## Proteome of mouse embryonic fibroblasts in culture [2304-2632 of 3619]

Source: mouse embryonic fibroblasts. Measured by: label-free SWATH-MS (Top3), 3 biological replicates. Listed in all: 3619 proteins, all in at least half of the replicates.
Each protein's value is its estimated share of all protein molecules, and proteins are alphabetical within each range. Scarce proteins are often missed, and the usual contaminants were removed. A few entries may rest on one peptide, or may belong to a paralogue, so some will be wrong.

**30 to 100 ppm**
symbol	description
Aadac	Arylacetamide deacetylase
Aamdc	Mth938 domain-containing protein
Abhd12	Lysophosphatidylserine lipase ABHD12
Abi1	Abl interactor 1
Acbd5	Acyl-CoA-binding domain-containing protein 5
Acox1	Peroxisomal acyl-coenzyme A oxidase 1
Acsf3	Malonate--CoA ligase ACSF3, mitochondrial
Ada	Adenosine deaminase
Adam10	Disintegrin and metalloproteinase domain-containing protein 10
Adh7	All-trans-retinol dehydrogenase [NAD(+)] ADH7
Adnp	Activity-dependent neuroprotector homeobox protein
Adprh	ADP-ribosylhydrolase ARH1
Ak4	Adenylate kinase 4, mitochondrial
Alcam	CD166 antigen
Aldh1a1	Aldehyde dehydrogenase 1A1
Aldh1a7	Aldehyde dehydrogenase, cytosolic 1
Aldh5a1	Succinate-semialdehyde dehydrogenase, mitochondrial
Aldh7a1	Alpha-aminoadipic semialdehyde dehydrogenase
Alg8	Dolichyl pyrophosphate Glc1Man9GlcNAc2 alpha-1,3-glucosyltransferase
Ang4	Angiogenin-4
Anxa13	Annexin A13
Ap1g2	AP-1 complex subunit gamma-like 2
Ap3m1	AP-3 complex subunit mu-1
Apoa4	Apolipoprotein A-IV
Apool	MICOS complex subunit Mic27
Aqr	RNA helicase aquarius
Arpp19	cAMP-regulated phosphoprotein 19
Asap2	Arf-GAP with SH3 domain, ANK repeat and PH domain-containing protein 2
Aspn	Asporin
Atp1b1	Sodium/potassium-transporting ATPase subunit beta-1
Atp2a3	Sarcoplasmic/endoplasmic reticulum calcium ATPase 3
Atp6v1h	V-type proton ATPase subunit H
Atp8b1	Phospholipid-transporting ATPase IC
Auh	Methylglutaconyl-CoA hydratase, mitochondrial
B4galnt1	Beta-1,4 N-acetylgalactosaminyltransferase 1
B4galnt2	Beta-1,4 N-acetylgalactosaminyltransferase 2
Bag2	BAG family molecular chaperone regulator 2
Bcar1	Breast cancer anti-estrogen resistance protein 1
Bcas1	Breast carcinoma-amplified sequence 1 homolog
Bcl2l15	Bcl-2-like protein 15
Bdh1	D-beta-hydroxybutyrate dehydrogenase, mitochondrial
Bles03	UPF0696 protein C11orf68 homolog
Blvrb	Flavin reductase (NADPH)
Bola1	BolA-like protein 1
Bphl	Serine hydrolase BPHL
Bpnt2	Golgi-resident adenosine 3',5'-bisphosphate 3'-phosphatase
Brix1	Ribosome biogenesis protein BRX1 homolog
C3	Complement C3
Carm1	Histone-arginine methyltransferase CARM1
Carmil1	F-actin-uncapping protein LRRC16A
Casp7	Caspase-7
Cc2d1b	Coiled-coil and C2 domain-containing protein 1B
Ccdc124	Coiled-coil domain-containing protein 124
Ccdc43	Coiled-coil domain-containing protein 43
Cd151	CD151 antigen
Cd74	H-2 class II histocompatibility antigen gamma chain
Cd9	CD9 antigen
Cdk6	Cyclin-dependent kinase 6
Ceacam1	Cell adhesion molecule CEACAM1
Cebpz	CCAAT/enhancer-binding protein zeta
Celf2	CUGBP Elav-like family member 2
Cert1	Ceramide transfer protein
Ces1d	Carboxylesterase 1D
Chaf1b	Chromatin assembly factor 1 subunit B
Chgb	Secretogranin-1
Chmp1a	Charged multivesicular body protein 1a
Cisd3	CDGSH iron-sulfur domain-containing protein 3, mitochondrial
Ckm	Creatine kinase M-type
Cldn7	Claudin-7
Clic6	Chloride intracellular channel protein 6
Clns1a	Methylosome subunit pICln
Clps	Colipase
Cobll1	Cordon-bleu protein-like 1
Col5a2	Collagen alpha-2(V) chain
Commd2	COMM domain-containing protein 2
Coro2a	Coronin-2A
Cps1	Carbamoyl-phosphate synthase [ammonia], mitochondrial
Cpsf1	Cleavage and polyadenylation specificity factor subunit 1
Cracd	Capping protein-inhibiting regulator of actin dynamics
Creg1	Protein CREG1
Cryz	Quinone oxidoreductase
Csk	Tyrosine-protein kinase CSK
Csrp2	Cysteine and glycine-rich protein 2
Ctr9	RNA polymerase-associated protein CTR9 homolog
Ctsc	Dipeptidyl peptidase 1
Cul5	Cullin-5
Cuta	Protein CutA
Cwc15	Spliceosome-associated protein CWC15 homolog
Cyb5r1	NADH-cytochrome b5 reductase 1
Cyp2b10	Cytochrome P450 2B10
Cyp4b1	Cytochrome P450 4B1
Cyp4f14	Leukotriene-B4 omega-hydroxylase 3
Czib	CXXC motif containing zinc binding protein
Ddhd2	Triacylglycerol hydrolase DDHD2
Dgat1	Diacylglycerol O-acyltransferase 1
Dglucy	D-glutamate cyclase, mitochondrial
Dhrs11	Dehydrogenase/reductase SDR family member 11
Dhrs4	Dehydrogenase/reductase SDR family member 4
Dhrs7	Dehydrogenase/reductase SDR family member 7
Dnajb12	DnaJ homolog subfamily B member 12
Dnm1	Dynamin-1
Dock1	Dedicator of cytokinesis protein 1
Dpp7	Dipeptidyl peptidase 2
Dsg2	Desmoglein-2
Dynlt1	Dynein light chain Tctex-type 1
Ehhadh	Peroxisomal bifunctional enzyme
Elac2	Zinc phosphodiesterase ELAC protein 2
Engase	Cytosolic endo-beta-N-acetylglucosaminidase
Epcam	Epithelial cell adhesion molecule
Eps15l1	Epidermal growth factor receptor substrate 15-like 1
Erbin	Erbin
Eri1	3'-5' exoribonuclease 1
F11r	Junctional adhesion molecule A
Fam136a	Protein FAM136A
Fam234a	Protein FAM234A
Fdx1	Adrenodoxin, mitochondrial
Fech	Ferrochelatase, mitochondrial
Fgb	Fibrinogen beta chain
Fkbp11	Peptidyl-prolyl cis-trans isomerase FKBP11
Fmo5	Flavin-containing monooxygenase 5
Gabpa	GA-binding protein alpha chain
Gadd45gip1	Large ribosomal subunit protein mL64
Gatad2a	Transcriptional repressor p66 alpha
Gba1	Lysosomal acid glucosylceramidase
Gcsh	Glycine cleavage system H protein, mitochondrial
Gda	Guanine deaminase
Get4	Golgi to ER traffic protein 4 homolog
Gk	Glycerol kinase
Gltp	Glycolipid transfer protein
Glul	Glutamine synthetase
Gnaq	Guanine nucleotide-binding protein G(q) subunit alpha
Gpat3	Glycerol-3-phosphate acyltransferase 3
Gpd1	Glycerol-3-phosphate dehydrogenase [NAD(+)], cytoplasmic
Gphn	Gephyrin
Gpkow	G-patch domain and KOW motifs-containing protein
Gprc5a	Retinoic acid-induced protein 3
Gtpbp1	GTP-binding protein 1
Gusb	Beta-glucuronidase
Gvin1	Interferon-induced very large GTPase 1
H1-3	Histone H1.3
H2-T3	H-2 class I histocompatibility antigen, TLA(B) alpha chain
Habp2	Factor VII-activating protease
Hdgfl2	Hepatoma-derived growth factor-related protein 2
Hells	Lymphocyte-specific helicase
Hmgn2	Non-histone chromosomal protein HMG-17
Hypk	Huntingtin-interacting protein K
Ifi30	Gamma-interferon-inducible lysosomal thiol reductase
Impa2	Inositol monophosphatase 2
Inf2	Inverted formin-2
Irf2bp2	Interferon regulatory factor 2-binding protein 2
Isca1	Iron-sulfur cluster assembly 1 homolog, mitochondrial
Isoc1	Isochorismatase domain-containing protein 1
Isyna1	Inositol-3-phosphate synthase 1
Itga1	Integrin alpha-1
Itga6	Integrin alpha-6
Itm2b	Integral membrane protein 2B
Ivns1abp	Influenza virus NS1A-binding protein homolog
Kctd12	BTB/POZ domain-containing protein KCTD12
Kgd4	Alpha-ketoglutarate dehydrogenase component 4
Kif11	Kinesin-like protein KIF11
Klc1	Kinesin light chain 1
Kmt2a	Histone-lysine N-methyltransferase 2A
Kng1	Kininogen-1
Larp4b	La-related protein 4B
Ldb3	LIM domain-binding protein 3
Lgmn	Legumain
Lmf2	Lipase maturation factor 2
Lnpk	Endoplasmic reticulum junction formation protein lunapark
Lrba	Lipopolysaccharide-responsive and beige-like anchor protein
Lrrfip2	Leucine-rich repeat flightless-interacting protein 2
Lsm12	Protein LSM12
Lzic	Protein LZIC
Man2b2	Epididymis-specific alpha-mannosidase
Maob	Amine oxidase [flavin-containing] B
Mapk13	Mitogen-activated protein kinase 13
Marcks	Myristoylated alanine-rich C-kinase substrate
Mfsd10	Major facilitator superfamily domain-containing protein 10
Mgst3	Glutathione S-transferase 3, mitochondrial
Micos13	MICOS complex subunit MIC13
Micu1	Calcium uptake protein 1, mitochondrial
Micu2	Calcium uptake protein 2, mitochondrial
Mmut	Methylmalonyl-CoA mutase, mitochondrial
Mpc2	Mitochondrial pyruvate carrier 2
Mpdu1	Mannose-P-dolichol utilization defect 1 protein
Mrpl19	Large ribosomal subunit protein bL19m
Mrpl22	Large ribosomal subunit protein uL22m
Mrpl23	Large ribosomal subunit protein uL23m
Mrpl44	Large ribosomal subunit protein mL44
Mrpl53	Large ribosomal subunit protein mL53
Mrps15	Small ribosomal subunit protein uS15m
Mrps28	Small ribosomal subunit protein bS1m
Mrps6	Small ribosomal subunit protein bS6m
Mrrf	Ribosome-recycling factor, mitochondrial
Mtnd1	NADH-ubiquinone oxidoreductase chain 1
Mvk	Mevalonate kinase
Mycbp2	E3 ubiquitin-protein ligase MYCBP2
Myo1d	Unconventional myosin-Id
Napg	Gamma-soluble NSF attachment protein
Ncoa5	Nuclear receptor coactivator 5
Ndufa5	NADH dehydrogenase [ubiquinone] 1 alpha subcomplex subunit 5
Neu1	Sialidase-1
Nfs1	Cysteine desulfurase
Nol7	U3 small nucleolar RNA-associated protein NOL7
Npepl1	Probable aminopeptidase NPEPL1
Nucks1	Nuclear ubiquitous casein and cyclin-dependent kinase substrate 1
Nudt19	Acyl-coenzyme A diphosphatase NUDT19
Nudt3	Diphosphoinositol polyphosphate phosphohydrolase 1
Oas1a	2'-5'-oligoadenylate synthase 1A
P01878	Ig alpha chain C region
Pbld2	Phenazine biosynthesis-like domain-containing protein 2
Pdcd2	Programmed cell death protein 2
Pdxk	Pyridoxal kinase
Pdzd11	PDZ domain-containing protein 11
Pdzk1	Na(+)/H(+) exchange regulatory cofactor NHE-RF3
Pfkm	ATP-dependent 6-phosphofructokinase, muscle type
Phf5a	PHD finger-like domain-containing protein 5A
Phldb1	Pleckstrin homology-like domain family B member 1
Pigu	GPI-anchor transamidase component PIGU
Pipox	Peroxisomal sarcosine oxidase
Pklr	Pyruvate kinase PKLR
Plcd1	1-phosphatidylinositol 4,5-bisphosphate phosphodiesterase delta-1
Pld3	5'-3' exonuclease PLD3
Plekha7	Pleckstrin homology domain-containing family A member 7
Plod1	Procollagen-lysine,2-oxoglutarate 5-dioxygenase 1
Plod2	Procollagen-lysine,2-oxoglutarate 5-dioxygenase 2
Pls1	Plastin-1
Plscr1	Phospholipid scramblase 1
Pnpo	Pyridoxine-5'-phosphate oxidase
Pon2	Serum paraoxonase/arylesterase 2
Ppif	Peptidyl-prolyl cis-trans isomerase F, mitochondrial
Ppm1a	Protein phosphatase 1A
Ppm1b	Protein phosphatase 1B
Ppp1r12c	Protein phosphatase 1 regulatory subunit 12C
Ppp3ca	Protein phosphatase 3 catalytic subunit alpha
Ppp4r3a	Serine/threonine-protein phosphatase 4 regulatory subunit 3A
Prelp	Prolargin
Prim1	DNA primase small subunit
Prkag1	5'-AMP-activated protein kinase subunit gamma-1
Prkar2b	cAMP-dependent protein kinase type II-beta regulatory subunit
Prodh	Proline dehydrogenase 1, mitochondrial
Prom1	Prominin-1
Ptgr2	Prostaglandin reductase 2
Ptgs1	Prostaglandin G/H synthase 1
Ptk2	Focal adhesion kinase 1
Pum1	Pumilio homolog 1
Pygm	Glycogen phosphorylase, muscle form
Pym1	Partner of Y14 and mago
Q91V76	Ester hydrolase C11orf54 homolog
Rab5b	Ras-related protein Rab-5B
Rasa4	Ras GTPase-activating protein 4
Rbx1	E3 ubiquitin-protein ligase RBX1
Reep6	Receptor expression-enhancing protein 6
Rexo2	Oligoribonuclease, mitochondrial
Rfk	Riboflavin kinase
Rhog	Rho-related GTP-binding protein RhoG
Ripk3	Receptor-interacting serine/threonine-protein kinase 3
Rmdn3	Regulator of microtubule dynamics protein 3
Rpl7l1	Large ribosomal subunit protein uL30-like 1
Rps19bp1	Active regulator of SIRT1
Rps6ka1	Ribosomal protein S6 kinase alpha-1
Scg2	Secretogranin-2
Sco2	Protein SCO2 homolog, mitochondrial
Scoc	Short coiled-coil protein
Sdcbp	Syntenin-1
Selenbp1	Methanethiol oxidase
Selenof	Selenoprotein F
Senp3	Sentrin-specific protease 3
Serpina3k	Serine protease inhibitor A3K
Sf3b4	Splicing factor 3B subunit 4
Sfn	14-3-3 protein sigma
Sh3glb2	Endophilin-B2
Slc15a1	Solute carrier family 15 member 1
Slc30a7	Zinc transporter 7
Slc44a4	Choline transporter-like protein 4
Slc51b	Organic solute transporter subunit beta
Smad2	Mothers against decapentaplegic homolog 2
Smap1	Stromal membrane-associated protein 1
Sms	Spermine synthase
Smyd5	Protein-lysine N-trimethyltransferase SMYD5
Soat1	Sterol O-acyltransferase 1
Sptlc1	Serine palmitoyltransferase 1
Sptlc2	Serine palmitoyltransferase 2
Sqle	Squalene monooxygenase
Srpk1	SRSF protein kinase 1
Ssu72	RNA polymerase II subunit A C-terminal domain phosphatase SSU72
St14	Suppressor of tumorigenicity 14 protein homolog
Stam2	Signal transducing adapter molecule 2
Stard10	START domain-containing protein 10
Stat1	Signal transducer and activator of transcription 1
Stxbp2	Syntaxin-binding protein 2
Sult1b1	Sulfotransferase 1B1
Sult2b1	Sulfotransferase 2B1
Sumo2	Small ubiquitin-related modifier 2
Supt6h	Transcription elongation factor SPT6
Syngr2	Synaptogyrin-2
Synj2bp	Synaptojanin-2-binding protein
Sypl1	Synaptophysin-like protein 1
Tars2	Threonine--tRNA ligase, mitochondrial
Tgm2	Protein-glutamine gamma-glutamyltransferase 2
Thoc6	THO complex subunit 6 homolog
Thumpd3	tRNA (guanine(6)-N(2))-methyltransferase THUMP3
Tkfc	Triokinase/FMN cyclase
Tm6sf2	Transmembrane 6 superfamily member 2
Tmem263	Transmembrane protein 263
Tnpo3	Transportin-3
Tollip	Toll-interacting protein
Trim14	Tripartite motif-containing protein 14
Trim25	E3 ubiquitin/ISG15 ligase TRIM25
Trim47	E3 ubiquitin-protein ligase TRIM47
Trip13	Pachytene checkpoint protein 2 homolog
Trmt6	tRNA (adenine(58)-N(1))-methyltransferase non-catalytic subunit TRM6
Tsen34	tRNA-splicing endonuclease subunit Sen34
Tspan3	Tetraspanin-3
Ttc1	Tetratricopeptide repeat protein 1
Ttr	Transthyretin
Tubb2b	Tubulin beta-2B chain
Ube2r2	Ubiquitin-conjugating enzyme E2 R2
Ube2v1	Ubiquitin-conjugating enzyme E2 variant 1
Ube3a	Ubiquitin-protein ligase E3A
Ubl5	Ubiquitin-like protein 5
Ufc1	Ubiquitin-fold modifier-conjugating enzyme 1
Ufl1	E3 UFM1-protein ligase 1
Ugt1a7	UDP-glucuronosyltransferase 1A7
Unc119b	Protein unc-119 homolog B
Usp15	Ubiquitin carboxyl-terminal hydrolase 15
Wdr3	WD repeat-containing protein 3
Wdr4	tRNA (guanine-N(7)-)-methyltransferase non-catalytic subunit WDR4
Zmpste24	CAAX prenyl protease 1 homolog
Znf326	DBIRD complex subunit ZNF326